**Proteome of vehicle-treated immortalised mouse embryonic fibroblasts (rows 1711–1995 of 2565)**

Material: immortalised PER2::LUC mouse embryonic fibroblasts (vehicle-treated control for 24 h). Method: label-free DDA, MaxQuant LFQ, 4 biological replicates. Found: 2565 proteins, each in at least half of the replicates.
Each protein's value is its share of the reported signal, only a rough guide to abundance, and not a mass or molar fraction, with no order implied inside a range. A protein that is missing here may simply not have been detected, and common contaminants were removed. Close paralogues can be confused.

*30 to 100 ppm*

| Gene | Protein |
| --- | --- |
| Aacs | Acetoacetyl-CoA synthetase |
| Abcc1 | Multidrug resistance-associated protein 1 |
| Abhd14b | Putative protein-lysine deacylase ABHD14B |
| Acbd3 | Golgi resident protein GCP60 |
| Acsf2 | Medium-chain acyl-CoA ligase ACSF2, mitochondrial |
| Actr1b | Beta-centractin |
| Agfg1 | Arf-GAP domain and FG repeat-containing protein 1 |
| Ak1 | Adenylate kinase isoenzyme 1 |
| Akap1 | A-kinase anchor protein 1, mitochondrial |
| Akap8 | A-kinase anchor protein 8 |
| Akr7a2 | Aflatoxin B1 aldehyde reductase member 2 |
| Ankfy1 | Rabankyrin-5 |
| Appl1 | DCC-interacting protein 13-alpha |
| Arfgap3 | ADP-ribosylation factor GTPase-activating protein 3 |
| Arfip1 | Arfaptin-1 |
| Arih1 | E3 ubiquitin-protein ligase ARIH1 |
| Arl3 | ADP-ribosylation factor-like protein 3 |
| Arl6ip5 | PRA1 family protein 3 |
| Arl6ip6 | ADP-ribosylation factor-like protein 6-interacting protein 6 |
| Arl8a | ADP-ribosylation factor-like protein 8A |
| Ash2l | Set1/Ash2 histone methyltransferase complex subunit ASH2 |
| Asph | Aspartyl/asparaginyl beta-hydroxylase |
| Atad1 | Outer mitochondrial transmembrane helix translocase |
| Atp6v0a1 | V-type proton ATPase 116 kDa subunit a 1 |
| Atxn2 | Ataxin-2 |
| Bag6 | Large proline-rich protein BAG6 |
| Bcat2 | Branched-chain-amino-acid aminotransferase, mitochondrial |
| Bms1 | BMS1 homolog, ribosome assembly protein (Yeast) |
| Bola1 | BolA-like protein 1 |
| Ccdc124 | Coiled-coil domain-containing protein 124 |
| Ccdc6 | Coiled-coil domain-containing protein 6 |
| Ccs | Copper chaperone for superoxide dismutase |
| Cd109 | CD109 antigen |
| Cdc40 | Pre-mRNA-processing factor 17 |
| Cdk2 | Cyclin-dependent kinase 2 |
| Cfap20 | Cilia- and flagella-associated protein 20 |
| Champ1 | Chromosome alignment-maintaining phosphoprotein 1 |
| Chchd1 | Small ribosomal subunit protein mS37 |
| Cherp | Calcium homeostasis endoplasmic reticulum protein |
| Cltb | Clathrin light chain B |
| Cmtr1 | Cap-specific mRNA (nucleoside-2'-O-)-methyltransferase 1 |
| Cndp2 | Cytosolic non-specific dipeptidase |
| Cnot1 | CCR4-NOT transcription complex subunit 1 |
| Cnpy3 | Protein canopy homolog 3 |
| Col5a2 | Collagen alpha-2(V) chain |
| Cops5 | COP9 signalosome complex subunit 5 |
| Cops6 | COP9 signalosome complex subunit 6 |
| Coq6 | Ubiquinone biosynthesis monooxygenase COQ6, mitochondrial |
| Cpsf3 | Cleavage and polyadenylation specificity factor subunit 3 |
| Crkl | Crk-like protein |
| Csk | Tyrosine-protein kinase CSK |
| Cstf1 | Cleavage stimulation factor subunit 1 |
| Cul1 | Cullin-1 |
| Cul4a | Cullin-4A |
| Cul5 | Cullin-5 |
| Dag1 | Dystroglycan 1 |
| Dap3 | Small ribosomal subunit protein mS29 |
| Dbnl | Drebrin-like protein |
| Dctn3 | Dynactin subunit 3 |
| Ddx18 | ATP-dependent RNA helicase DDX18 |
| Ddx27 | Probable ATP-dependent RNA helicase DDX27 |
| Ddx42 | ATP-dependent RNA helicase DDX42 |
| Ddx46 | Probable ATP-dependent RNA helicase DDX46 |
| Ddx50 | ATP-dependent RNA helicase DDX50 |
| Dhx36 | ATP-dependent DNA/RNA helicase DHX36 |
| Dimt1 | Dimethyladenosine transferase |
| Dnajb1 | DnaJ homolog subfamily B member 1 |
| Dnajc13 | DnaJ heat shock protein family (Hsp40) member C13 |
| Dnajc8 | DnaJ homolog subfamily C member 8 |
| Dpp7 | Dipeptidyl peptidase 2 |
| Dync1li2 | Cytoplasmic dynein 1 light intermediate chain 2 |
| Echdc1 | Ethylmalonyl-CoA decarboxylase |
| Eci2/Eci3 | Enoyl-CoA delta isomerase 2 |
| Ecpas | Proteasome adapter and scaffold protein ECM29 |
| Eefsec | Selenocysteine-specific elongation factor |
| Efhd2 | EF-hand domain-containing protein D2 |
| Eif2b5 | Translation initiation factor eIF2B subunit epsilon |
| Eif3h | Eukaryotic translation initiation factor 3 subunit H |
| Elp1 | Elongator complex protein 1 |
| Elp3 | Elongator complex protein 3 |
| Emc3 | ER membrane protein complex subunit 3 |
| Epha2 | Ephrin type-A receptor 2 |
| Ephx1 | Epoxide hydrolase 1 |
| Epm2aip1 | EPM2A-interacting protein 1 |
| Epn1 | Epsin-1 |
| Eppk1 | Epiplakin |
| Erc1 | ELKS/Rab6-interacting/CAST family member 1 |
| Erp29 | Endoplasmic reticulum resident protein 29 |
| Esyt2 | Extended synaptotagmin-2 |
| Exoc4 | Exocyst complex component 4 |
| Exosc5 | Exosome complex component RRP46 |
| Exosc8 | Exosome complex component RRP43 |
| Fat1 | FAT atypical cadherin 1 |
| Fen1 | Flap endonuclease 1 |
| Filip1l | Filamin A-interacting protein 1-like |
| Gadd45gip1 | Large ribosomal subunit protein mL64 |
| Galnt2 | Polypeptide N-acetylgalactosaminyltransferase 2 |
| Gbf1 | Golgi-specific brefeldin A-resistance guanine nucleotide exchange factor 1 |
| Gcn1 | Stalled ribosome sensor GCN1 |
| Gfm1 | Elongation factor G, mitochondrial |
| Gnao1 | Guanine nucleotide-binding protein G(o) subunit alpha |
| Gorasp2 | Golgi reassembly-stacking protein 2 |
| Gtf2f2 | General transcription factor IIF subunit 2 |
| Gtf2i | General transcription factor II-I |
| Gulp1 | PTB domain-containing engulfment adapter protein 1 |
| Gusb | Beta-glucuronidase |
| Gvin1 | Interferon-induced very large GTPase 1 |
| H2-K1 | H-2 class I histocompatibility antigen, K-B alpha chain |
| Hdgfl2 | Hepatoma-derived growth factor-related protein 2 |
| Hebp1 | Heme-binding protein 1 |
| Hexa | Beta-hexosaminidase subunit alpha |
| Hgs | Hepatocyte growth factor-regulated tyrosine kinase substrate |
| Hibadh | 3-hydroxyisobutyrate dehydrogenase, mitochondrial |
| Hibch | 3-hydroxyisobutyryl-CoA hydrolase, mitochondrial |
| Hs1bp3 | HCLS1-binding protein 3 |
| Huwe1 | E3 ubiquitin-protein ligase HUWE1 |
| Igf1r | Insulin-like growth factor 1 receptor |
| Imp3 | U3 small nucleolar ribonucleoprotein protein IMP3 |
| Irf2bp2 | Interferon regulatory factor 2-binding protein 2 |
| Itpr3 | Inositol 1,4,5-trisphosphate-gated calcium channel ITPR3 |
| Ivd | Isovaleryl-CoA dehydrogenase, mitochondrial |
| Kpna2 | Importin subunit alpha-1 |
| Lamb1 | Laminin subunit beta-1 |
| Lamtor1 | Ragulator complex protein LAMTOR1 |
| Larp4 | La-related protein 4 |
| Lgmn | Legumain |
| Lig1 | DNA ligase 1 |
| Lox | Protein-lysine 6-oxidase |
| Lrp5 | Low-density lipoprotein receptor-related protein 5 |
| Lsm6 | U6 snRNA-associated Sm-like protein LSm6 |
| Luc7l | Putative RNA-binding protein Luc7-like 1 |
| Macrod1 | ADP-ribose glycohydrolase MACROD1 |
| Maged2 | Melanoma-associated antigen D1 |
| Mapk8ip3 | C-Jun-amino-terminal kinase-interacting protein 3 |
| Mcts1/Mcts2 | Malignant T-cell-amplified sequence 1 |
| Mecr | Enoyl-[acyl-carrier-protein] reductase, mitochondrial |
| Micall2 | MICAL-like protein 2 |
| Mme | Neprilysin |
| Mmut | Methylmalonyl-CoA mutase, mitochondrial |
| Mrpl15 | Large ribosomal subunit protein uL15m |
| Mrpl24 | Large ribosomal subunit protein uL24m |
| Mrpl27 | Large ribosomal subunit protein bL27m |
| Mrpl45 | Large ribosomal subunit protein mL45 |
| Mrps22 | Small ribosomal subunit protein mS22 |
| Mrps28 | Small ribosomal subunit protein bS1m |
| Mrps35 | Small ribosomal subunit protein mS35 |
| Mrps5 | Small ribosomal subunit protein uS5m |
| Mtatp8 | ATP synthase F(0) complex subunit 8 |
| Mtrex | Exosome RNA helicase MTR4 |
| Nampt | Nicotinamide phosphoribosyltransferase |
| Nap1l4 | Nucleosome assembly protein 1-like 4 |
| Ncbp1 | Nuclear cap-binding protein subunit 1 |
| Ndufa6 | NADH dehydrogenase [ubiquinone] 1 alpha subcomplex subunit 6 |
| Ndufa7 | NADH dehydrogenase [ubiquinone] 1 alpha subcomplex subunit 7 |
| Ndufb5 | NADH dehydrogenase [ubiquinone] 1 beta subcomplex subunit 5, mitochondrial |
| Ndufb8 | NADH dehydrogenase [ubiquinone] 1 beta subcomplex subunit 8, mitochondrial |
| Ndufb9 | NADH dehydrogenase [ubiquinone] 1 beta subcomplex subunit 9 |
| Ndufv1 | NADH dehydrogenase [ubiquinone] flavoprotein 1, mitochondrial |
| Nek7 | Serine/threonine-protein kinase Nek7 |
| Nfib | Nuclear factor 1 B-type |
| Ngdn | Neuroguidin |
| Niban1 | Protein Niban 1 |
| Nipsnap2 | Protein NipSnap homolog 2 |
| Noc4l | Nucleolar complex protein 4 homolog |
| Nol11 | Nucleolar protein 11 |
| Nudcd1 | NudC domain-containing protein 1 |
| Nup153 | Nuclear pore complex protein Nup153 |
| Nup155 | Nuclear pore complex protein Nup155 |
| Nup214 | Nuclear pore complex protein Nup214 |
| Nup35 | Nucleoporin NUP35 |
| Nup50 | Nuclear pore complex protein Nup50 |
| Nup62 | Nuclear pore glycoprotein p62 |
| Nxf1 | Nuclear RNA export factor 1 |
| Osbp | Oxysterol-binding protein 1 |
| Pak1 | Serine/threonine-protein kinase PAK 1 |
| Palm | Paralemmin-1 |
| Parp3 | Protein mono-ADP-ribosyltransferase PARP3 |
| Pbdc1 | Protein PBDC1 |
| Pdxdc1 | Pyridoxal-dependent decarboxylase domain-containing protein 1 |
| Pgm1 | Phosphoglucomutase-1 |
| Pgp | Glycerol-3-phosphate phosphatase |
| Pgrmc2 | Membrane-associated progesterone receptor component 2 |
| Pih1d1 | PIH1 domain-containing protein 1 |
| Pkn2 | Serine/threonine-protein kinase N2 |
| Plaur | Urokinase plasminogen activator surface receptor |
| Pnn | Pinin |
| Pno1 | RNA-binding protein PNO1 |
| Pnpt1 | Polyribonucleotide nucleotidyltransferase 1, mitochondrial |
| Poglut1 | Protein O-glucosyltransferase 1 |
| Pon2 | Serum paraoxonase/arylesterase 2 |
| Ppfia1 | Ppfia1 protein |
| Ppil3 | Peptidyl-prolyl cis-trans isomerase-like 3 |
| Ppp1r11 | E3 ubiquitin-protein ligase PPP1R11 |
| Ppp4c | Serine/threonine-protein phosphatase 4 catalytic subunit |
| Praf2 | PRA1 family protein 2 |
| Prkca | Protein kinase C alpha type |
| Prp4k | Serine/threonine-protein kinase PRP4 homolog |
| Prpf4 | U4/U6 small nuclear ribonucleoprotein Prp4 |
| Prpf6 | Pre-mRNA-processing factor 6 |
| Prpsap2 | Phosphoribosyl pyrophosphate synthase-associated protein 2 |
| Ptbp3 | Polypyrimidine tract-binding protein 3 |
| Ptgr3 | Prostaglandin reductase-3 |
| Ptk7 | Inactive tyrosine-protein kinase 7 |
| Ptpn11 | Tyrosine-protein phosphatase non-receptor type 11 |
| Ptprk | Receptor-type tyrosine-protein phosphatase kappa |
| Pum2 | Pumilio homolog 2 |
| Pwp1 | Periodic tryptophan protein 1 homolog |
| Rab5b | Ras-related protein Rab-5B |
| Raver1 | Ribonucleoprotein PTB-binding 1 |
| Rbm12 | RNA-binding protein 12 |
| Rbm17 | Splicing factor 45 |
| Rbm6 | RNA binding motif protein 6 |
| Rbms2 | RNA-binding motif, single-stranded-interacting protein 2 |
| Rexo2 | Oligoribonuclease, mitochondrial |
| Rfc2 | Replication factor C subunit 2 |
| Riok2 | Serine/threonine-protein kinase RIO2 |
| Rnpep | Aminopeptidase B |
| Rpa2 | Replication protein A 32 kDa subunit |
| Rprd1b | Regulation of nuclear pre-mRNA domain-containing protein 1B |
| Rps19bp1 | Active regulator of SIRT1 |
| Rras | Ras-related protein R-Ras |
| RtcA | RNA 3'-terminal phosphate cyclase |
| Scamp3 | Secretory carrier-associated membrane protein 3 |
| Scarb2 | Lysosome membrane protein 2 |
| Sec24c | SEC24 homolog C, COPII coat complex component |
| Serpinb1a | Leukocyte elastase inhibitor A |
| Slc2a1 | Solute carrier family 2, facilitated glucose transporter member 1 |
| Slc4a7 | Sodium bicarbonate cotransporter 3 |
| Sltm | SAFB-like transcription modulator |
| Smarca4 | SWI/SNF-related matrix-associated actin-dependent regulator of chromatin subfamily A member 4 |
| Smarcc1 | SWI/SNF complex subunit SMARCC1 |
| Smarcc2 | SWI/SNF complex subunit SMARCC2 |
| Smarce1 | SWI/SNF-related matrix-associated actin-dependent regulator of chromatin subfamily E member 1 |
| Smchd1 | Structural maintenance of chromosomes flexible hinge domain-containing protein 1 |
| Smpd2 | Sphingomyelin phosphodiesterase 2 |
| Sp1 | Transcription factor Sp1 |
| Spag9 | C-Jun-amino-terminal kinase-interacting protein 4 |
| Specc1l | Cytospin-A |
| Sqor | Sulfide:quinone oxidoreductase, mitochondrial |
| Srp54 | Signal recognition particle subunit SRP54 |
| Srp72 | Signal recognition particle subunit SRP72 |
| Srpk1 | SRSF protein kinase 1 |
| Srrt | Serrate RNA effector molecule homolog |
| Srsf5 | Serine/arginine-rich splicing factor 5 |
| Srsf9 | Serine/arginine-rich splicing factor 9 |
| Ssr1 | Translocon-associated protein subunit alpha |
| Strn3 | Striatin-3 |
| Stxbp1 | Syntaxin-binding protein 1 |
| Sun1 | SUN domain-containing protein 1 |
| Sympk | Symplekin |
| Tcirg1 | V-type proton ATPase subunit a |
| Tes | Testin |
| Tgm2 | Protein-glutamine gamma-glutamyltransferase 2 |
| Thumpd3 | tRNA (guanine(6)-N(2))-methyltransferase THUMP3 |
| Thyn1 | Thymocyte nuclear protein 1 |
| Tia1 | Cytotoxic granule associated RNA binding protein TIA1 |
| Timm23 | Mitochondrial import inner membrane translocase subunit Tim23 |
| Tma7 | Translation machinery-associated protein 7 |
| Tmtc3 | Protein O-mannosyl-transferase TMTC3 |
| Tmx1 | Thioredoxin-related transmembrane protein 1 |
| Tomm40 | Mitochondrial import receptor subunit TOM40 homolog |
| Triobp | TRIO and F-actin-binding protein |
| Tsr1 | Pre-rRNA-processing protein TSR1 homolog |
| Tubg1/Tubg2 | Tubulin gamma-1 chain |
| Uba6 | Ubiquitin-like modifier-activating enzyme 6 |
| Ubap2 | Ubiquitin-associated protein 2 |
| Ubl4a | Ubiquitin-like protein 4A |
| Ubr4 | E3 ubiquitin-protein ligase UBR4 |
| Ubxn7 | UBX domain-containing protein 7 |
| Uchl5 | Ubiquitin carboxyl-terminal hydrolase isozyme L5 |
| Usp7 | Ubiquitin carboxyl-terminal hydrolase 7 |
| Utp3 | Something about silencing protein 10 |
| Utp4 | U3 small nucleolar RNA-associated protein 4 homolog |
| Washc2 | WASH complex subunit 2 |
| Washc4 | WASH complex subunit 4 |
| Wbp11 | WW domain-binding protein 11 |
| Wdr4 | tRNA (guanine-N(7)-)-methyltransferase non-catalytic subunit WDR4 |
| Wdr75 | WD repeat-containing protein 75 |
| Wtap | Pre-mRNA-splicing regulator WTAP |
| Xrcc6 | X-ray repair cross-complementing protein 6 |
| Yif1b | Protein YIF1B |
| Zc3h4 | Zinc finger CCCH domain-containing protein 4 |
| Znf22 | Zinc finger protein 22 |
| Znf593 | Zinc finger protein 593 |
| Zpr1 | Zinc finger protein ZPR1 |